## Rhesus macaque amniotic fluid proteome: gestational day 135 versus day 110

Amniotic fluid was collected by serial ultrasound-guided amniocentesis from the same pregnant rhesus macaques across gestation and depleted of albumin before quantitative proteomics. Day 110 corresponds roughly to week 26 of human pregnancy and day 135 to about week 33, the early third trimester. Over this period the fetal skin barrier, lungs and kidneys mature, and each contributes material to the fluid.

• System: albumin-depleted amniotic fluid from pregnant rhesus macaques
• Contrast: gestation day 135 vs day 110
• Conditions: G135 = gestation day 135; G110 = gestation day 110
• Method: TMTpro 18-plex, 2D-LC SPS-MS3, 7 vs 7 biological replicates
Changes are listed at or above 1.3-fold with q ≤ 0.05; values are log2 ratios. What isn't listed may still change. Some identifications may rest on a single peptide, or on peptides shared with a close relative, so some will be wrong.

Of 1262 proteins tested, 49 were higher and 83 lower in “G135” than in “G110”.

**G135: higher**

| Gene | Protein name | Log2 fold change | q |
| --- | --- | --- | --- |
| MUCL1 | Uncharacterized protein | +3.1 | 0.0004 |
| SCGB2A1 | Secretoglobin family 2A member 1 | +3.0 | 0.02 |
| C4H6orf58 | Chromosome 4 C6orf58 homolog | +1.7 | 0.005 |
| SFTPD | Pulmonary surfactant-associated protein D | +1.4 | 0.005 |
| CA6 | Carbonic anhydrase | +1.4 | 0.01 |
| LCN2 | Lipocalin 2 | +1.4 | 0.03 |
| HLA-E | Major histocompatibility complex, class I, E | +1.3 | 0.01 |
| KLK3 | Prostate-specific antigen | +1.2 | 0.005 |
| CHI3L1 | Chitinase-3-like protein 1 | +1.1 | 0.02 |
| LTF | Lactotransferrin | +1.0 | 0.04 |
| NFASC | Neurofascin | +1.0 | 0.01 |
| PIGR | Polymeric immunoglobulin receptor | +1.0 | 0.004 |
| WFDC2 | WAP four-disulfide core domain 2 | +0.9 | 0.04 |
| LYZ | Lysozyme C | +0.9 | 0.03 |
| SULF2 | Extracellular sulfatase | +0.9 | 0.01 |
| A0A5F8A6E2 | Ig-like domain-containing protein | +0.9 | 0.04 |
| THBS2 | Thrombospondin 2 | +0.9 | 0.005 |
| SLIT3 | Slit guidance ligand 3 | +0.9 | 0.03 |
| SCGB1A1 | Uteroglobin | +0.9 | 0.04 |
| LPO | Lactoperoxidase | +0.8 | 0.04 |
| BMP1 | Metalloendopeptidase | +0.8 | 0.005 |
| CTSB | Cathepsin B | +0.8 | 0.01 |
| MCAM | Melanoma cell adhesion molecule | +0.8 | 0.02 |
| LOC114669732 | Chorionic somatommamotropin hormone 4 | +0.8 | 0.04 |
| STC2 | Stanniocalcin 2 | +0.7 | 0.02 |
| GDF15 | Growth differentiation factor 15 | +0.7 | 0.04 |
| PRL | Prolactin | +0.7 | 0.01 |
| LOC722305 | Ovostatin homolog 2-like | +0.7 | 0.04 |
| SDF4 | 45 kDa calcium-binding protein | +0.7 | 0.02 |
| PEBP4 | Phosphatidylethanolamine binding protein 4 | +0.7 | 0.04 |
| OSMR | Oncostatin M receptor | +0.7 | 0.04 |
| THBS1 | Thrombospondin 1 | +0.6 | 0.009 |
| INSL4 | Insulin like 4 | +0.6 | 0.03 |
| ADAMTS2 | ADAM metallopeptidase with thrombospondin type 1 motif 2 | +0.6 | 0.04 |
| SOD1 | Superoxide dismutase [Cu-Zn] | +0.6 | 0.01 |
| PXDN | Peroxidasin | +0.6 | 0.04 |
| BPIFB2 | BPI fold containing family B member 2 | +0.6 | 0.02 |
| YIPF3 | Protein YIPF3 | +0.6 | 0.03 |
| PAPPA | Pappalysin 1 | +0.6 | 0.02 |
| PAMR1 | Peptidase domain containing associated with muscle reration 1 | +0.6 | 0.01 |
| APOA2 | Apolipoprotein A-II | +0.6 | 0.04 |
| FKBP2 | Peptidylprolyl isomerase | +0.6 | 0.02 |
| CTSC | Dipeptidyl peptidase 1 | +0.5 | 0.02 |
| RBMX | Heterogeneous nuclear ribonucleoprotein G isoform 1 | +0.5 | 0.05 |
| SELENBP1 | Selenium-binding protein 1 | +0.5 | 0.04 |
| DPEP2 | Dipeptidase | +0.5 | 0.04 |
| LEPR | Leptin receptor | +0.5 | 0.02 |
| DNAJC3 | DnaJ heat shock protein family (Hsp40) member C3 | +0.4 | 0.05 |
| LAMP1 | Lysosomal associated membrane protein 1 | +0.4 | 0.04 |

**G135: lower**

| Gene name | Description | Log2 fold change | q |
| --- | --- | --- | --- |
| KLK6 | Kallikrein related peptidase 6 | -2.6 | 0.0001 |
| SPINK7 | Serine peptidase inhibitor Kazal type 7 | -2.3 | 0.02 |
| KLK10 | Peptidase S1 domain-containing protein | -1.9 | 0.003 |
| IVL | Involucrin | -1.7 | 0.002 |
| SPINK5 | Serine peptidase inhibitor Kazal type 5 | -1.5 | 0.0001 |
| PADI1 | Protein-arginine deiminase | -1.5 | 0.007 |
| KLK13 | Peptidase S1 domain-containing protein | -1.4 | 0.03 |
| CLIC5 | Chloride intracellular channel protein | -1.3 | 0.01 |
| A0A1D5Q0Q7 | Argininosuccinate synthase | -1.2 | 0.003 |
| S100P | S100 calcium binding protein P | -1.2 | 0.005 |
| GLTP | Glycolipid transfer protein | -1.2 | 0.01 |
| LY6G6C | Lymphocyte antigen 6 family member G6C | -1.2 | 0.04 |
| PI3 | Peptidase inhibitor 3 | -1.1 | 0.04 |
| LOC106994543 | SERPIN domain-containing protein | -1.0 | 0.03 |
| SPTAN1 | Spectrin alpha chain, brain isoform 2 | -1.0 | 0.005 |
| H2BC5 | Histone H2B | -1.0 | 0.01 |
| MYL9 | Myosin light chain 9 | -1.0 | 0.006 |
| ACTN4 | Actinin alpha 4 | -1.0 | 0.001 |
| PPP2R1B | Protein phosphatase 2 scaffold subunit Abeta | -1.0 | 0.04 |
| DYNLL1 | Dynein light chain | -1.0 | 0.005 |
| PPL | Periplakin | -0.9 | 0.005 |
| CLTB | Clathrin light chain | -0.9 | 0.004 |
| SERPINB7 | Serpin family B member 7 | -0.9 | 0.01 |
| CCN3 | Cellular communication network factor 3 | -0.9 | 0.01 |
| HSP90AA1 | Heat shock protein 90 alpha family class A member 1 | -0.9 | 0.005 |
| LOC115945175 | Histone H4 | -0.9 | 0.01 |
| COL1A1 | Collagen alpha-1(I) chain preproprotein | -0.9 | 0.003 |
| WNT5B | Protein Wnt | -0.8 | 0.04 |
| STC1 | Stanniocalcin 1 | -0.8 | 0.01 |
| AHNAK | AHNAK nucleoprotein | -0.8 | 0.01 |
| HSPD1 | 60 kDa heat shock protein, mitochondrial | -0.8 | 0.04 |
| CAST | Calpastatin | -0.8 | 0.005 |
| LOC722294 | Uncharacterized protein | -0.8 | 0.04 |
| SLK | Non-specific serine/threonine protein kinase | -0.8 | 0.04 |
| IDE | Insulin degrading enzyme | -0.8 | 0.01 |
| HIST1H2BO | Histone H2B | -0.8 | 0.01 |
| PLS3 | Plastin 3 | -0.7 | 0.005 |
| SPTBN1 | Spectrin beta chain | -0.7 | 0.01 |
| MYH14 | Myosin heavy chain 14 | -0.7 | 0.01 |
| TCP1 | T-complex protein 1 subunit alpha | -0.7 | 0.02 |
| PAFAH1B1 | Platelet-activating factor acetylhydrolase IB subunit alpha | -0.7 | 0.04 |
| TWF1 | Twinfilin actin binding protein 1 | -0.7 | 0.005 |
| PLEC | Plectin | -0.7 | 0.01 |
| CLIC3 | Chloride intracellular channel protein | -0.7 | 0.03 |
| RDX | Radixin | -0.7 | 0.04 |
| PRDX2 | Peroxiredoxin-2 isoform a | -0.7 | 0.007 |
| LMO7 | LIM domain 7 | -0.7 | 0.04 |
| SFN | 14-3-3 protein sigma | -0.7 | 0.01 |
| VPS35 | VPS35 retromer complex component | -0.6 | 0.01 |
| AHCY | Adenosylhomocysteinase | -0.6 | 0.005 |
| PZP | PZP alpha-2-macroglobulin like | -0.6 | 0.05 |
| RAN | GTP-binding nuclear protein Ran | -0.6 | 0.005 |
| MYL6 | Myosin light chain 6 | -0.6 | 0.04 |
| CLIC1 | Chloride intracellular channel protein | -0.6 | 0.005 |
| SPON1 | Spondin-1 | -0.6 | 0.05 |
| VAT1 | Vesicle amine transport 1 | -0.6 | 0.02 |
| PI16 | Peptidase inhibitor 16 | -0.6 | 0.03 |
| PYGL | Alpha-1,4 glucan phosphorylase | -0.6 | 0.05 |
| RACK1 | Guanine nucleotide binding protein beta polypeptide 2-like 1 | -0.6 | 0.04 |
| YWHAZ | 14-3-3 protein zeta/delta | -0.6 | 0.04 |
| CLTC | Clathrin heavy chain | -0.6 | 0.02 |
| ST13 | Hsc70-interacting protein | -0.6 | 0.02 |
| ME1 | Malic enzyme | -0.6 | 0.02 |
| SERPINB2 | Serpin family B member 2 | -0.6 | 0.03 |
| MYH9 | Myosin heavy chain 9 | -0.5 | 0.02 |
| PPP2R2A | Serine/threonine-protein phosphatase 2A 55 kDa regulatory subunit B | -0.5 | 0.04 |
| EEF2 | Elongation factor 2 | -0.5 | 0.005 |
| FLNB | Filamin B | -0.5 | 0.02 |
| EZR | Ezrin | -0.5 | 0.03 |
| COL5A1 | Collagen type V alpha 1 chain | -0.5 | 0.02 |
| COL6A1 | Collagen alpha-1(VI) chain | -0.5 | 0.04 |
| DSTN | Destrin | -0.5 | 0.04 |
| TUBA1A | Tubulin alpha chain | -0.5 | 0.04 |
| LYVE1 | Lymphatic vessel endothelial hyaluronan receptor 1 | -0.5 | 0.01 |
| HNRNPA1 | Heterogeneous nuclear ribonucleoprotein A1 | -0.5 | 0.03 |
| ESD | S-formylglutathione hydrolase | -0.5 | 0.04 |
| EEF1A1 | Elongation factor 1-alpha | -0.5 | 0.02 |
| CAND1 | Cullin associated and neddylation dissociated 1 | -0.5 | 0.02 |
| MRC2 | Mannose receptor C type 2 | -0.4 | 0.04 |
| HEBP2 | Heme binding protein 2 | -0.4 | 0.04 |
| TGFBI | Transforming growth factor beta induced | -0.4 | 0.02 |
| PDCD6IP | Programmed cell death 6 interacting protein | -0.4 | 0.04 |
| UBA1 | E1 ubiquitin-activating enzyme | -0.4 | 0.05 |

The proteins that fall are dominated by markers of epidermal differentiation and desquamation, including involucrin, periplakin, kallikreins 6, 10 and 13, the protease inhibitors SPINK5 and SPINK7, and peptidyl-arginine deiminase 1, together with intracellular proteins such as spectrins, non-muscle myosin, HSP90 and histones, which suggests less shed cellular material in the fluid later in gestation. Among the proteins that rise are airway and glandular secretions such as secretoglobin 2A1, surfactant protein D, lactotransferrin and lysozyme, together with decidual prolactin and placental chorionic somatomammotropin.